== ECE1 (Endothelin-converting enzyme 1), Homo sapiens (entries 1 to 249 of 748) ==

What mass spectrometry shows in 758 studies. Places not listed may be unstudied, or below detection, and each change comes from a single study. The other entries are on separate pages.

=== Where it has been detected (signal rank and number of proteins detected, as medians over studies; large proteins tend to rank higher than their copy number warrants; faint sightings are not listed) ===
  RC-K8 cells | no. 220 of 7800 (1 study)
  internal thoracic artery endothelial cells | no. 140 of 3000 (1 study)
  astrocytes (Homo sapiens with Severe acute respiratory syndrome coronavirus 2) | no. 230 of 5600 (1 study)
  astrocytes (Homo sapiens with Human immunodeficiency virus 1 with Severe acute respiratory syndrome coronavirus 2) | no. 250 of 5600 (1 study)
  iPSC-derived endothelial cells | no. 420 of 6700 (1 study)
  valve interstitial cells | no. 490 of 7600 (1 study)
  endothelial cells | no. 320 of 2700 (2 studies, 230 to 400)
  lung microvascular endothelial cells | no. 460 of 4600 (1 study)
  KGN cells | no. 440 of 4100 (3 studies, 210 to 560)
  induced hepatocytes | no. 590 of 5900 (1 study)
  EA.hy926 cells | no. 690 of 7900 (2 studies, 440 to 940)
  iPSC-derived cardioids | no. 530 of 4600 (1 study)
  hepatic stellate cells | no. 640 of 6400 (1 study)
  placenta barrier model | no. 680 of 7000 (1 study)
  1321N1 cells | no. 860 of 11000 (1 study)
  HFF-1 cells (Homo sapiens with Human betaherpesvirus 5) | no. 590 of 5100 (1 study)
  HFE145 cells | no. 420 of 2400 (1 study)
  MDA-MB-231-LM2 cells | no. 670 of 5600 (1 study)
  brain microvascular endothelial cells | no. 650 of 4900 (5 studies, 500 to 880)
  aortic endothelial cells | no. 730 of 6100 (2 studies, 440 to 1000)
  LM2 cells | no. 810 of 7400 (1 study)
  proximal tubular epithelial cells | no. 760 of 6400 (1 study)
  iPSC-derived astrocytes (Homo sapiens with JC polyomavirus) | no. 830 of 7600 (1 study)
  bone marrow plasma cells | no. 610 of 3900 (1 study)
  coronary artery endothelial cells | no. 620 of 3900 (4 studies, 180 to 1600)
  SCaBER cells | no. 750 of 5400 (1 study)
  occipital artery | no. 660 of 4200 (1 study)
  HUVEC-CS cells | no. 800 of 5900 (1 study)
  dermal microvascular endothelial cells | no. 850 of 6700 (2 studies, 680 to 1000)
  granulosa cells | no. 660 of 4000 (4 studies, 310 to 960)
  hTERT RPE-1 cells | no. 890 of 7100 (3 studies, 360 to 1200)
  umbilical vein endothelial cells | no. 790 of 5400 (5 studies, 660 to 980)
  HFFF-TERT fibroblasts (Homo sapiens with human cytomegalovirus) | no. 820 of 5800 (1 study)
  blood platelets | no. 620 of 3200 (3 studies, 460 to 810)
  mesangial cells | no. 910 of 6800 (1 study)
  temporal artery | no. 720 of 4200 (1 study)
  glioma stem cells | no. 940 of 7000 (3 studies, 900 to 3900)
  bone marrow mesenchymal stem cells | no. 830 of 5500 (2 studies, 340 to 1300)
  liver sinusoidal endothelial cells | no. 930 of 6800 (1 study)
  kidney endothelial cells | no. 1100 of 8500 (1 study)
  urinary bladder | no. 780 of 4600 (1 study)
  lung endothelial cells | no. 1100 of 8500 (1 study)
  aortic smooth muscle cells | no. 850 of 5300 (1 study)
  HUVEC | no. 920 of 6000 (7 studies, 300 to 2600)
  HFF-1 cells (Homo sapiens with Monkeypox virus) | no. 660 of 3000 (1 study)
  trophectoderm stem cells | no. 670 of 3000 (1 study)
  platelets | no. 720 of 3300 (6 studies, 400 to 1600)
  lentoid bodies | no. 1200 of 8700 (1 study)
  bladder cancer cell lines | no. 880 of 4900 (1 study)
  endothelial colony forming cells | no. 1200 of 8300 (1 study)
  HLE-B3 cells | no. 880 of 4600 (1 study)
  MFM223 and MDA-MB-231 cells | no. 1100 of 6900 (1 study)
  giant cell tumor of bone cells | no. 1100 of 7000 (1 study)
  GAMG cells | no. 1100 of 7000 (2 studies, 1000 to 1200)
  glioblastoma stem cells | no. 710 of 2900 (2 studies, 640 to 770)
  cardiac endothelial cells | no. 1200 of 8400 (1 study)
  blood outgrowth endothelial cells | no. 1200 of 8300 (1 study)
  brain endothelial cells | no. 1200 of 8500 (1 study)
  mammary xenograft tumor (Homo sapiens with Mus musculus) | no. 1200 of 8100 (1 study)
  dermal lymphatic endothelial cells | no. 920 of 4600 (1 study)
  kidney tubular epithelial cells | no. 1300 of 9200 (1 study)
  pericytes (Homo sapiens with Severe acute respiratory syndrome coronavirus 2) | no. 1100 of 6500 (1 study)
  H4 cells | no. 990 of 5100 (1 study)
  coronary artery smooth muscle cells | no. 840 of 3600 (2 studies, 800 to 870)
  PEO1 cells | no. 1100 of 6300 (1 study)
  pericytes (Homo sapiens with Human immunodeficiency virus 1 with Severe acute respiratory syndrome coronavirus 2) | no. 1100 of 6500 (1 study)
  low-grade serous ovarian carcinoma cell lines | no. 1100 of 5500 (1 study)
  liver endothelial cells | no. 1300 of 8400 (1 study)
  RPE1 cells | no. 890 of 3800 (4 studies, 720 to 1200)
  SET-2 cells | no. 1100 of 5900 (1 study)
  Tig120 fibroblasts | no. 860 of 3500 (1 study)
  fibroblasts (Homo sapiens with Murine respirovirus) | no. 1300 of 7300 (1 study)
  HFF cells infected with parasites (Toxoplasma gondii with Homo sapiens) | no. 950 of 4000 (1 study)
  BJ fibroblasts | no. 760 of 2500 (1 study)
  synovial membrane | no. 1300 of 7000 (1 study)
  cholangiocytes | no. 1300 of 7500 (1 study)
  IMR-90 cells | no. 1300 of 7500 (1 study)
  SF188 cells | no. 820 of 2800 (1 study)
  pancreatic cancer cells | no. 1300 of 7000 (2 studies, 1200 to 1400)
  pancreatic stellate cells | no. 1000 of 4200 (1 study)
  LX-2 cells | no. 1400 of 7300 (2 studies, 1100 to 1600)
  JHOC-5 cells | no. 1300 of 6900 (2 studies, 1200 to 1400)
  cancer-associated fibroblasts | no. 1300 of 6700 (2 studies, 390 to 2300)
  astrocytes | no. 1100 of 4800 (2 studies, 330 to 1900)
  fibroblasts | no. 1200 of 5700 (6 studies, 1000 to 3000)
  pericytes | no. 1300 of 6500 (1 study)
  tumor pericytes | no. 1200 of 5600 (1 study)
  iPSC-derived astrocytes | no. 1400 of 6800 (4 studies, 1100 to 1500)
  cytotrophoblast progenitor cells | no. 900 of 2900 (1 study)
  HFF-1 cells | no. 1100 of 4700 (4 studies, 660 to 2900)
  hCMEC/D3 cells | no. 1200 of 5500 (2 studies, 830 to 1700)
  RMG-1 cells | no. 850 of 2500 (1 study)
  HSMM-C3 cells | no. 1100 of 4100 (1 study)
  foreskin fibroblasts | no. 940 of 3000 (3 studies, 910 to 1200)
  iPSC-derived cardiac cells | no. 1400 of 6800 (1 study)
  iPSC-derived myoblasts | no. 1300 of 5700 (1 study)
  U-87 MG cells | no. 1500 of 7400 (3 studies, 1300 to 2000)
  HFFF-TERT fibroblasts (Homo sapiens with Vaccinia virus) | no. 1500 of 6900 (2 studies, 1400 to 1600)
  Panc-1 cells | no. 1400 of 6200 (6 studies, 1100 to 2500)
  SU.86.86 cells | no. 1600 of 7900 (1 study)
  MIA PaCa-2 cells | no. 1400 of 6100 (8 studies, middle half 1100 to 2200)
  DKFZ-BT40 cells | no. 1400 of 5600 (1 study)
  Huh7 cells (Homo sapiens with SARS coronavirus) | no. 1500 of 6500 (1 study)
  MDA-MB-231 cells | no. 1200 of 4700 (33 studies, middle half 1000 to 1600)
  EBC-1 cells | no. 1300 of 5000 (2 studies, 1200 to 1400)
  MRC-5 cells | no. 1100 of 3500 (1 study)
  DKFZ-BT66 cells | no. 1400 of 5700 (1 study)
  bone marrow stromal stem cells | no. 1200 of 3700 (1 study)
  HFFF-TERT fibroblasts | no. 1600 of 6900 (2 studies, 1400 to 1700)
  HPAC cells | no. 1300 of 4300 (2 studies, 1200 to 1300)
  intestinal organoid monolayers (Homo sapiens with microbial community) | no. 1500 of 6300 (1 study)
  osteosarcoma cells | no. 1600 of 7100 (1 study)
  SNU-387 cells | no. 1600 of 6300 (2 studies, 1100 to 2000)
  osteoblasts | no. 1600 of 7100 (1 study)
  1BR3-hTERT cells | no. 1700 of 7400 (1 study)
  HT-1080 cells | no. 1600 of 6600 (4 studies, 750 to 3300)
  HFFF2 cells | no. 1600 of 6700 (1 study)
  Ewing sarcoma cells | no. 1700 of 7300 (1 study)
  hTERT-BJ-5ta fibroblasts | no. 960 of 2300 (1 study)
  CHLA-266 cells | no. 1100 of 2700 (1 study)
  adrenal gland | no. 1600 of 6300 (3 studies, 1200 to 2300)
  dermal fibroblasts | no. 1400 of 5000 (9 studies, middle half 1100 to 1600)
  hESC-derived organoids | no. 1700 of 7200 (1 study)
  Merkel cell carcinoma xenograft tumor (Homo sapiens with Mus musculus) | no. 2100 of 11000 (1 study)
  trophectoderm-like cells | no. 1900 of 8600 (1 study)
  HMC3 cells | no. 1900 of 8100 (2 studies, 1200 to 2600)
  SK-MEL-28 cells | no. 2200 of 11000 (1 study)
  SKOV3-IP1 cells | no. 1700 of 6300 (1 study)
  ECRF24 cells | no. 1200 of 3300 (1 study)
  WPMY-1 cells | no. 1200 of 3100 (1 study)
  cardiac fibroblasts | no. 1200 of 3200 (2 studies, 1000 to 1400)
  fibroblasts (Homo sapiens with Human betaherpesvirus 5) | no. 1800 of 6900 (1 study)
  Hs 766T cells | no. 1000 of 2400 (2 studies, 940 to 1200)
  Capan-2 cells | no. 1300 of 3700 (2 studies, 1200 to 1400)
  BT-549 cells | no. 1600 of 5900 (4 studies, 750 to 2400)
  skin fibroblasts | no. 1400 of 4100 (9 studies, middle half 1100 to 1600)
  LPS141 cells | no. 1800 of 6600 (1 study)
  DAOY cells | no. 1700 of 5900 (2 studies, 1500 to 1800)
  OECM-1 cells | no. 1800 of 6700 (1 study)
  RPTEC/TERT1 cells | no. 1300 of 3300 (2 studies, 1000 to 1500)
  Flp-In T-REx 293 cells | no. 2000 of 8300 (1 study)
  GP2d cells | no. 1700 of 6200 (1 study)
  iPSC-derived cardiomyocytes | no. 1800 of 6200 (5 studies, 1200 to 3100)
  Calu-3 cells (Homo sapiens with Severe acute respiratory syndrome coronavirus 2) | no. 1900 of 7400 (3 studies, 1900 to 3800)
  D283 Med cells | no. 2200 of 9600 (1 study)
  H441 cells | no. 2000 of 7600 (3 studies, 900 to 2100)
  BEAS-2B cells | no. 1600 of 5200 (2 studies, 1500 to 1800)
  Huh7 cells | no. 1900 of 7400 (9 studies, middle half 1500 to 2300)
  RH36 cells | no. 1500 of 4300 (1 study)
  ERα-CALUX cells | no. 1600 of 4700 (1 study)
  KYSE-270 cells | no. 2100 of 8300 (1 study)
  mesenchymal stem cells | no. 1800 of 6300 (3 studies, 980 to 3300)
  BT-20 cells | no. 1800 of 6000 (2 studies, 1600 to 2000)
  SUM159PT cells | no. 1800 of 6000 (4 studies, 940 to 3100)
  MCF7 and T47D cells | no. 2000 of 7400 (1 study)
  OCI-Ly1 cells | no. 2100 of 7900 (1 study)
  Huh7 cells (Homo sapiens with Severe acute respiratory syndrome coronavirus 2) | no. 1800 of 5900 (2 studies, 1600 to 2000)
  VCaP cells | no. 1900 of 6300 (2 studies, 1600 to 2200)
  meibomian gland carcinoma cells | no. 1500 of 3800 (1 study)
  U2OS cells | no. 1900 of 6400 (15 studies, middle half 1300 to 2700)
  SNU-423 cells | no. 2000 of 6600 (1 study)
  WI-38 cells | no. 1200 of 2500 (1 study)
  glioblastoma cells | no. 2000 of 6800 (4 studies, 1400 to 3900)
  H1299 cells | no. 2100 of 7300 (3 studies, 300 to 3900)
  renal proximal tubular epithelial cells (Homo sapiens with BK polyomavirus) | no. 2100 of 7500 (1 study)
  N/TERT-1 keratinocytes | no. 2000 of 6900 (1 study)
  bile duct | no. 1700 of 4600 (1 study)
  BT12 cells | no. 1200 of 2400 (1 study)
  HFFF-TERT fibroblasts (Homo sapiens with Human betaherpesvirus 5) | no. 1900 of 6200 (1 study)
  adipose-derived stem cells | no. 1400 of 3100 (1 study)
  BJ-5ta cells | no. 2000 of 6400 (1 study)
  ovarian clear cell carcinoma cells | no. 2000 of 6100 (1 study)
  PNT1A cells | no. 1800 of 5300 (1 study)
  SaOS-2 cells | no. 2100 of 7000 (1 study)
  BE(2)-C cells | no. 2200 of 7400 (1 study)
  BLM cells | no. 2200 of 7700 (1 study)
  MDA-MB-435 cells | no. 1100 of 2000 (1 study)
  AsPC-1 cells | no. 1800 of 5300 (2 studies, 1400 to 2300)
  renal proximal tubular epithelial cells | no. 2200 of 7500 (1 study)
  NCI-H1975 cells | no. 1900 of 5500 (2 studies, 1700 to 2100)
  peripheral blood mononuclear cells | no. 2000 of 6300 (3 studies, 1100 to 3900)
  metastatic pancreatic ductal adenocarcinoma tumor | no. 2200 of 7000 (1 study)
  hepatocyte-like cells | no. 1500 of 3300 (1 study)
  LN-229 cells | no. 1400 of 2900 (1 study)
  U251 cells | no. 1900 of 5400 (3 studies, 1800 to 3300)
  T24 cells | no. 2000 of 5700 (3 studies, 1300 to 3500)
  OVCAR-8 cells | no. 2100 of 6300 (2 studies)
  embryoid bodies | no. 2300 of 7200 (1 study)
  Huh7 cells (Homo sapiens with MERS coronavirus) | no. 2200 of 6900 (1 study)
  NCI-H1568 cells | no. 2300 of 7200 (1 study)
  NCI-H660 cells | no. 2600 of 9500 (1 study)
  SNU-C5 cells (Homo sapiens with Escherichia coli) | no. 2600 of 9100 (1 study)
  craniopharyngioma | no. 1600 of 3600 (1 study)
  DU145 cells | no. 2200 of 6200 (2 studies, 1900 to 2400)
  MCF-7 cells | no. 2200 of 6600 (17 studies, middle half 1400 to 2900)
  Caki-1 cells | no. 1300 of 2200 (1 study)
  BxPC-3 cells | no. 1300 of 2400 (1 study)
  CD4+ T cells | no. 2400 of 7700 (1 study)
  HK-2 cells | no. 1900 of 4600 (2 studies, 1700 to 2000)
  SW1990 cells | no. 2300 of 7000 (1 study)
  CFPAC-1 cells | no. 1300 of 2300 (1 study)
  22Rv1 cells | no. 2000 of 5000 (2 studies, 1400 to 2500)
  blood | no. 1600 of 3400 (1 study)
  A549-ACE2 cells (Homo sapiens with Severe acute respiratory syndrome coronavirus 2) | no. 2200 of 6000 (2 studies, 1600 to 2800)
  SK-MEL-239 cells | no. 1900 of 4700 (1 study)
  podocytes | no. 1400 of 2700 (2 studies, 1100 to 1800)
  BT40 cells | no. 1900 of 4600 (1 study)
  NCI-H1650 cells | no. 1600 of 3300 (1 study)
  Caki-2 cells | no. 1600 of 3300 (1 study)
  gastric cancer cell lines | no. 2500 of 7500 (1 study)
  SNU-C5 cells | no. 2500 of 8000 (1 study)
  HMEC-1 cells | no. 1600 of 3300 (1 study)
  trophoblast stem cells | no. 2100 of 5200 (2 studies, 850 to 3300)
  K029A cells | no. 2300 of 6300 (1 study)
  SK-BR-3 cells | no. 2200 of 5700 (2 studies, 1700 to 2700)
  HCT-15 cells | no. 2200 of 5900 (2 studies, 880 to 3500)
  HPNE cells | no. 2000 of 4900 (1 study)
  brown adipocytes | no. 1600 of 3100 (1 study)
  amniotic fluid cells | no. 1500 of 2700 (1 study)
  H460 cells | no. 1600 of 3000 (1 study)
  pancreatic duct-like organoids | no. 2100 of 5200 (2 studies, 1400 to 2800)
  cardiac microtissue | no. 1700 of 3300 (1 study)
  pancreatic cancer cell lines | no. 1700 of 3500 (1 study)
  A549-ACE2 cells | no. 2300 of 6000 (2 studies, 1500 to 3100)
  SGBS preadipocytes | no. 1500 of 2600 (1 study)
  cultured cancer cells | no. 2700 of 8300 (1 study)
  HPAF-II cells | no. 1800 of 3800 (2 studies, 1800 to 1900)
  colon organoids | no. 2200 of 5400 (2 studies, 1400 to 3000)
  Calu-3 cells | no. 2600 of 7400 (2 studies, 1500 to 3700)
  Hs 578T cells | no. 2300 of 5600 (2 studies, 1100 to 3400)
  H1975 cells | no. 1700 of 3000 (1 study)
  293T cells | no. 2600 of 7600 (1 study)
  293T cells (Homo sapiens with Severe acute respiratory syndrome coronavirus 2) | no. 2600 of 7600 (1 study)
  soleus muscle | no. 2300 of 5800 (1 study)
  myospheres | no. 1500 of 2500 (1 study)
  Patu-T cells | no. 1600 of 2800 (1 study)
  A-498 cells | no. 2200 of 5300 (2 studies, 1900 to 2600)
  ARPE-19 cells | no. 2500 of 6600 (2 studies, 2100 to 2800)
  urothelial tumor cells | no. 1900 of 3700 (1 study)
  bronchial epithelial cells | no. 2100 of 4600 (2 studies, 1500 to 2700)
  T47D cells | no. 2300 of 5700 (4 studies, 1500 to 3000)
  Caco-2 cells (Homo sapiens with Severe acute respiratory syndrome coronavirus 2) | no. 2200 of 5100 (4 studies, 1200 to 2900)
  SH-SY5Y cells | no. 2800 of 8400 (9 studies, middle half 2800 to 4000)
  stem cell-derived islets | no. 2100 of 4700 (1 study)
  Huh-7 Lunet cells | no. 1600 of 2700 (1 study)
  visceral adipose tissue | no. 1600 of 2500 (1 study)
  C-28/I2 cells | no. 2000 of 3800 (1 study)
  UM-UC-3 cells | no. 2000 of 4100 (2 studies, 1800 to 2300)
  TIG-3 cells | no. 2600 of 6700 (1 study)